## BT_1066 DUF3575 domain-containing protein, Bacteroides thetaiotaomicron

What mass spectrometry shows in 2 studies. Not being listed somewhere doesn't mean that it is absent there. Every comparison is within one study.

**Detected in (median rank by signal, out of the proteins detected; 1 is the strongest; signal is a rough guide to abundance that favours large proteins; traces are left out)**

cultured cells | rank 1100 of 2200 (1 study)

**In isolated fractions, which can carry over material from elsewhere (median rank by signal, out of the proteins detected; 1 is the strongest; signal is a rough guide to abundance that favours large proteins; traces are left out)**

cultured cells, outer membrane vesicles | rank 230 of 760 (1 study)

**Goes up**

outer membrane vesicles from cultures of Bacteroides thetaiotaomicron VPI-5482; glucose-6-phosphate dehydrogenase (BT1221) deletion vs wild type: 4.5x (n=5)
whole cells of Bacteroides thetaiotaomicron VPI-5482; BT1221 (G6PDH) deletion vs wild type: 21x (n=6)
whole cells of Bacteroides thetaiotaomicron VPI-5482; rokA (glucokinase) deletion vs wild type: 16x (n=5)
whole cells of Bacteroides thetaiotaomicron VPI-5482; rokA deletion in ppGpp0 background vs ppGpp0 alone: 8.7x (n=6)

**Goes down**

whole cells of Bacteroides thetaiotaomicron VPI-5482; ppGpp0 in rokA deletion vs rokA deletion alone: 1.5x (n=5)